== Ap1g1 – AP-1 complex subunit gamma, Rattus norvegicus ==

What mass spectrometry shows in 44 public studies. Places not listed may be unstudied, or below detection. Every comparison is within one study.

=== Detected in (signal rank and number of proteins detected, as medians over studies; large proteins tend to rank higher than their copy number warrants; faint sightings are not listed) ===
  neurointermediate lobe of pituitary: no. 490 of 7400 (2 studies, 390 to 580)
  spermatocytes: no. 380 of 4300 (1 study)
  spermatids: no. 400 of 4200 (1 study)
  Sertoli cells: no. 470 of 4400 (1 study)
  frontal cortex: no. 810 of 5800 (2 studies, 410 to 1200)
  prostate: no. 750 of 3900 (1 study)
  submandibular gland: no. 840 of 4700 (1 study)
  INS-1E cells: no. 1500 of 10000 (1 study)
  NR8383 cells: no. 1200 of 6000 (1 study)
  PC12 cells: no. 970 of 3900 (1 study)
  cultured neuronal cells: no. 1300 of 6300 (1 study)
  trigeminal ganglion: no. 1100 of 4800 (1 study)
  cardiomyocyte-neuron co-culture: no. 820 of 2500 (1 study)
  hippocampus: no. 1200 of 5200 (4 studies, 440 to 1600)
  astrocytes: no. 1100 of 3700 (1 study)
  oligodendrocyte precursor cells: no. 1100 of 3400 (1 study)
  lung: no. 1600 of 7600 (2 studies, 1500 to 1700)
  kidney: no. 1400 of 5100 (3 studies, 1200 to 1700)
  cerebral cortex: no. 1200 of 3900 (1 study)
  liver microtissues: no. 610 of 880 (1 study)
  heart left ventricle: no. 1200 of 3300 (2 studies, 1000 to 1400)
  cerebellar white matter: no. 1500 of 4900 (1 study)
  cerebellum molecular layer: no. 1600 of 5100 (1 study)
  kidney tubules: no. 1700 of 5900 (1 study)
  brain: no. 1200 of 2700 (3 studies, 930 to 2500)
  glomerulus: no. 1900 of 6200 (1 study)
  R28 cells: no. 1500 of 4200 (1 study)
  biotube graft: no. 960 of 1600 (1 study)
  cochlea: no. 1100 of 2000 (1 study)
  testis: no. 1700 of 4400 (2 studies, 1400 to 2100)
  thymus: no. 1600 of 3800 (1 study)
  heart: no. 2000 of 5500 (4 studies, 1500 to 2600)
  spinal cord: no. 2600 of 6700 (2 studies, 2200 to 3000)
  bone marrow mesenchymal stromal cells: no. 2800 of 7300 (1 study)
  atrial cardiomyocytes: no. 2200 of 4400 (1 study)
  cardiomyocytes: no. 2400 of 4000 (1 study)

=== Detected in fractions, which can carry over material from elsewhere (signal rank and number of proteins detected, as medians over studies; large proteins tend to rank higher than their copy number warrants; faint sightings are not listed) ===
  frontal cortex, synaptosomes: no. 590 of 6700 (1 study)
  INS-1E cells, membranes: no. 1200 of 9300 (1 study)
  INS-1E cells, nucleus: no. 1300 of 9300 (1 study)
  INS-1E cells, cytoplasm: no. 1300 of 6800 (1 study)

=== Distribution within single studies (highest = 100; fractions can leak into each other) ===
  kidney 100, lung 92, testis 72, skeletal muscle 40

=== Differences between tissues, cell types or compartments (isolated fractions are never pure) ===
  brain vs liver — Rattus norvegicus — 2.2-fold higher (n=3)
  defect callus with scaffold vs contralateral bone, diabetic rats, 21 days — femoral bone tissue of rats — 1.4-fold lower (n=4)
  leg muscle vs kidney — Rattus norvegicus — 2.3-fold lower (n=4)
  testis vs liver — Rattus norvegicus — 1.8-fold higher (n=3)